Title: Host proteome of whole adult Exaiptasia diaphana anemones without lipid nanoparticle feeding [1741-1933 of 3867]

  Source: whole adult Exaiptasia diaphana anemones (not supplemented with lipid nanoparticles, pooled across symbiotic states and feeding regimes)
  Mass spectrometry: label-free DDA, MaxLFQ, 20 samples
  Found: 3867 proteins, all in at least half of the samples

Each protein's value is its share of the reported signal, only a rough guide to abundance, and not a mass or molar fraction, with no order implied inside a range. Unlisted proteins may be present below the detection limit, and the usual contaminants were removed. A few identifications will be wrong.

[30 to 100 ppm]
FERM, RhoGEF and pleckstrin domain-containing protein 2 (KXJ04882.1); Succinate dehydrogenase [ubiquinone] iron-sulfur subunit, mitochondrial, partial (KXJ05042.1); Iron/zinc purple acid phosphatase-like protein, partial (KXJ05297.1); Dihydrolipoyllysine-residue acetyltransferase component of pyruvate dehydrogenase complex, mitochondrial, partial (KXJ05489.1); hypothetical protein AC249_AIPGENE27336 (KXJ05866.1); Transducin-like enhancer protein 3, partial (KXJ05950.1); Hsp90 co-chaperone Cdc37, partial (KXJ05998.1); Eukaryotic translation initiation factor 3 subunit D (KXJ06155.1); Techylectin-5B, partial (KXJ06761.1); Leucine zipper transcription factor-like protein 1 (KXJ06774.1); ATP-binding cassette sub-family E member 1 (KXJ07483.1); Short-chain collagen C4 (KXJ07700.1); hypothetical protein AC249_AIPGENE19168, partial (KXJ07708.1); hypothetical protein AC249_AIPGENE7010, partial (KXJ07945.1); V-type proton ATPase subunit C (KXJ07962.1).
Deleted in malignant brain tumors 1 protein (KXJ07974.1); Mitochondrial import inner membrane translocase subunit TIM14 (KXJ08628.1); Importin subunit beta-1 (KXJ08714.1); Aprataxin and PNK-like factor (KXJ08866.1); Microtubule-actin cross-linking factor 1 (KXJ09055.1); Deformed epidermal autoregulatory factor 1-like (KXJ09094.1); Septin-2 (KXJ09369.1); Isocitrate dehydrogenase (KXJ09550.1); Carnitine O-palmitoyltransferase 1, muscle isoform (KXJ09574.1); Spermatogenesis-associated protein 20 (KXJ09675.1); Epsin-2 (KXJ09875.1); hypothetical protein AC249_AIPGENE15916 (KXJ10188.1); Coiled-coil domain-containing protein 167 (KXJ10221.1); RNA-binding protein 8A (KXJ10322.1); Transmembrane protein 53-B (KXJ10333.1).
Apoptosis inhibitor 5 (KXJ10366.1); Membrane-associated guanylate kinase, WW and PDZ domain-containing protein 3 (KXJ10415.1); Ubiquitin carboxyl-terminal hydrolase 5 (KXJ10627.1); Atrial natriuretic peptide receptor 2 (KXJ12160.1); Glutathione peroxidase (KXJ12235.1); von Willebrand factor A domain-containing protein 7 (KXJ12242.1); Anosmin-1 (KXJ12337.1); 26S proteasome non-ATPase regulatory subunit 3 (KXJ12453.1); Phosphatidylinositol 5-phosphate 4-kinase type-2 alpha (KXJ12637.1); Cysteine desulfurase, mitochondrial (KXJ12788.1); Glutamate--cysteine ligase catalytic subunit (KXJ13356.1); Prosaposin (KXJ13460.1); Glutamine--fructose-6-phosphate aminotransferase [isomerizing] 2 (KXJ13557.1); Lactadherin (KXJ13611.1); Band 4.1-like protein 1 (KXJ13729.1).
Serine/threonine-protein phosphatase 6 regulatory ankyrin repeat subunit A (KXJ13927.1); CUGBP Elav-like family member 3-A (KXJ14022.1); Unconventional myosin-VI (KXJ14045.1); Beta-hexosaminidase (KXJ14087.1); hypothetical protein AC249_AIPGENE25221 (KXJ14097.1); Protein translation factor SUI1-like (KXJ14122.1); Arachidonate 5-lipoxygenase (KXJ14207.1); Retinol dehydrogenase 7 (KXJ14321.1); Leucine--tRNA ligase, cytoplasmic (KXJ14349.1); Serine/threonine-protein phosphatase 2A 55 kDa regulatory subunit B delta isoform (KXJ14426.1); 26S proteasome non-ATPase regulatory subunit 4 (KXJ14573.1); Ras-related protein Rab-18-B (KXJ14800.1); Outer membrane lipoprotein Blc (KXJ14952.1); Protein couch potato (KXJ15086.1); WD repeat-containing protein 61 (KXJ15115.1).
Retinoschisin (KXJ15158.1); hypothetical protein AC249_AIPGENE852 (KXJ15231.1); hypothetical protein AC249_AIPGENE14706 (KXJ15249.1); Gamma-glutamyltranspeptidase 1 (KXJ15360.1); 1-phosphatidylinositol 4,5-bisphosphate phosphodiesterase delta-4 (KXJ15459.1); Chymotrypsinogen B (KXJ15731.1); Gamma-sarcoglycan (KXJ15830.1); hypothetical protein AC249_AIPGENE21965 (KXJ15847.1); Nuclear autoantigenic sperm protein (KXJ16089.1); X-ray repair cross-complementing protein 5 (KXJ16207.1); Peroxisomal acyl-coenzyme A oxidase 1 (KXJ16213.1); putative palmitoyltransferase ZDHHC14 (KXJ16390.1); Ornithine carbamoyltransferase, mitochondrial (KXJ16406.1); DBH-like monooxygenase protein 2-like (KXJ16511.1); Protein arginine N-methyltransferase 1 (KXJ16588.1).
hypothetical protein AC249_AIPGENE16159 (KXJ16709.1); NADH dehydrogenase [ubiquinone] flavoprotein 1, mitochondrial (KXJ16735.1); Voltage-dependent calcium channel subunit alpha-2/delta-3 (KXJ16829.1); Glycerate kinase (KXJ16929.1); 2-oxoisovalerate dehydrogenase subunit beta, mitochondrial (KXJ17074.1); Multidrug resistance protein 1 (KXJ17410.1); Protein diaphanous-like 1 (KXJ17423.1); Trehalase (KXJ17468.1); N-terminal EF-hand calcium-binding protein 1 (KXJ17680.1); L-fucose kinase (KXJ17718.1); Lysine--tRNA ligase (KXJ17721.1); COMM domain-containing protein 7 (KXJ17785.1); 5-oxoprolinase (KXJ17836.1); b(0,+)-type amino acid transporter 1 (KXJ17864.1); hypothetical protein AC249_AIPGENE8559 (KXJ18076.1).
Serine/threonine-protein kinase Chk2 (KXJ18161.1); ADP-ribose pyrophosphatase, mitochondrial (KXJ18296.1); UDP-glucuronosyltransferase 1-2 (KXJ18777.1); Deleted in malignant brain tumors 1 protein (KXJ18836.1); Discs large-like 1-like protein (KXJ18912.1); hypothetical protein AC249_AIPGENE14255 (KXJ19088.1); Zinc finger protein-like 1-like (KXJ19118.1); hypothetical protein AC249_AIPGENE17124 (KXJ19197.1); Sorting nexin-30 (KXJ19587.1); Regucalcin (KXJ19605.1); Dynactin subunit 3 (KXJ19716.1); Oxysterol-binding protein-related protein 8 (KXJ19732.1); Carbonic anhydrase 2 (KXJ19834.1); Splicing factor, proline- and glutamine-rich (KXJ19989.1); Hydroxyacid-oxoacid transhydrogenase, mitochondrial (KXJ20076.1).
Ragulator complex protein LAMTOR5-like (KXJ20085.1); AMP deaminase 2 (KXJ20353.1); Excitatory amino acid transporter 1 (KXJ20432.1); Enoyl-CoA delta isomerase 1, mitochondrial (KXJ20441.1); Leucine-rich repeat flightless-interacting protein 2 (KXJ21171.1); Cytosolic beta-glucosidase (KXJ21201.1); hypothetical protein AC249_AIPGENE8869 (KXJ21401.1); EGF-like repeat and discoidin I-like domain-containing protein 3 (KXJ21407.1); Glutathione peroxidase 6 (KXJ21412.1); MAM and LDL-receptor class A domain-containing protein 2 (KXJ21477.1); Acyl-protein thioesterase 1 (KXJ21515.1); RNA-binding protein with serine-rich domain 1 (KXJ21722.1); Mitochondrial-processing peptidase subunit alpha (KXJ21802.1); Lipoxygenase-likey domain-containing protein 1 (KXJ21980.1); Apoptotic chromatin condensation inducer in the nucleus (KXJ22068.1).
Charged multivesicular body protein 1a (KXJ22069.1); Interferon-induced protein 44-like (KXJ22112.1); DnaJ-like subfamily A member 2 (KXJ22122.1); Non-specific lipid-transfer protein (KXJ22370.1); Peptidyl-prolyl cis-trans isomerase D (KXJ22428.1); Multiple C2 and transmembrane domain-containing protein 1 (KXJ22602.1); putative D-cysteine desulfhydrase 1, mitochondrial (KXJ22616.1); Phosphoacetylglucosamine mutase (KXJ22655.1); AP-3 complex subunit beta-2 (KXJ22678.1); Eukaryotic peptide chain release factor subunit 1 (KXJ23059.1); Glutaredoxin-3 (KXJ23071.1); Prominin-1-A (KXJ23105.1); Beta-hexosaminidase (KXJ23411.1); Transmembrane protease serine 5 (KXJ23514.1); Collagen-like protein 2 (KXJ23733.1).
Heat shock factor protein 1 (KXJ23841.1); putative protein phosphatase 2C T23F11.1 (KXJ23938.1); Epidermal growth factor receptor substrate 15 (KXJ24048.1); F-box protein (KXJ24212.1); GMP reductase 2 (KXJ24223.1); 15-hydroxyprostaglandin dehydrogenase (KXJ24274.1); Inosine-5'-monophosphate dehydrogenase 1a (KXJ24582.1); Eukaryotic translation initiation factor 3 subunit F (KXJ24911.1); Acyl-CoA dehydrogenase family member 11 (KXJ25103.1); Sperm surface protein Sp17 (KXJ25149.1); A disintegrin and metalloproteinase with thrombospondin motifs 6 (KXJ25151.1); Ubiquitin domain-containing protein 2 (KXJ25365.1); Synaptosomal-associated protein 25 (KXJ25510.1); Glutathione S-transferase Mu 5 (KXJ25598.1); RAC-gamma serine/threonine-protein kinase (KXJ25713.1).
Lysosome membrane protein 2 (KXJ25822.1); CSC1-like protein HYP1 (KXJ25858.1); U6 snRNA-associated Sm-like protein LSm6 (KXJ25956.1); NADH dehydrogenase [ubiquinone] iron-sulfur protein 4, mitochondrial (KXJ25972.1); Thymidine phosphorylase (KXJ26054.1); Resistin-like beta (KXJ26218.1); Nicalin-1 (KXJ26263.1); Macrophage mannose receptor 1 (KXJ26269.1); Chitotriosidase-1 (KXJ26523.1); putative low-specificity L-threonine aldolase 1 (KXJ26541.1); Low-salt glycan biosynthesis protein Agl12 (KXJ26622.1); DBH-like monooxygenase protein 2-like (KXJ26666.1); hypothetical protein AC249_AIPGENE9289 (KXJ26741.1); Unconventional myosin-If, partial (KXJ26857.1); Centrosomal protein POC5 (KXJ27074.1).
Disintegrin and metalloproteinase domain-containing protein 10 (KXJ27117.1); hypothetical protein AC249_AIPGENE17613 (KXJ27187.1); Protein phosphatase 1 regulatory subunit 7 (KXJ27211.1); Tyrosine-protein kinase CSK (KXJ27222.1); hypothetical protein AC249_AIPGENE17612 (KXJ27224.1); Coadhesin (KXJ27305.1); Xylulose kinase (KXJ27388.1); hypothetical protein AC249_AIPGENE16946 (KXJ27673.1); hypothetical protein AC249_AIPGENE16830 (KXJ27734.1); Acyl-CoA dehydrogenase family member 10 (KXJ27750.1); hypothetical protein AC249_AIPGENE9016 (KXJ27785.1); Muscle M-line assembly protein unc-89 (KXJ27993.1); BTB and MATH domain-containing protein 36 (KXJ28032.1); Protein disulfide-isomerase A5 (KXJ28302.1); Xaa-Pro aminopeptidase 1 (KXJ28718.1).
Tumor necrosis factor alpha-induced protein 8-like protein 1 (KXJ28740.1); C-factor (KXJ28968.1); Vacuolar protein sorting-associated protein 28-like (KXJ29064.1); Peroxisomal acyl-coenzyme A oxidase 3 (KXJ29078.1); Importin-5 (KXJ29691.1); Accumulation-associated protein (KXJ29741.1); von Willebrand factor A domain-containing protein 5A (KXJ29892.1); histone H3 (KXJ29943.1); Scaffold attachment factor B1 (KXJ29954.1); Carboxypeptidase A2 (KXJ30066.1); CUB and peptidase domain-containing protein 1 (KXJ30135.1); Hemicentin-1 (KXJ30140.1); hypothetical protein AC249_AIPGENE13164 (KXJ30144.1).